# Note:Similar to SNF7 Vacuolar-sorting protein SNF7 (Yarrowia lipolytica (strain CLIB 122 / E 150)) (SNF7), Yarrowia lipolytica [YALI_ATCC20460_C006220.1]

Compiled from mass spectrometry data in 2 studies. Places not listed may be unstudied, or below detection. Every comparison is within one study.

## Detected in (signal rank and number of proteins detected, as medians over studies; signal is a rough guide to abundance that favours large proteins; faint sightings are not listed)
cultured cells; rank 1400 of 4300 (2 studies, 1300 to 1400)

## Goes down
Yarrowia lipolytica W29 cells in a time-course culture | 29 h vs 8 h | 1.6-fold (n=2)
Yarrowia lipolytica W29 cells in a time-course culture | 50 h vs 8 h | 1.6-fold (n=3)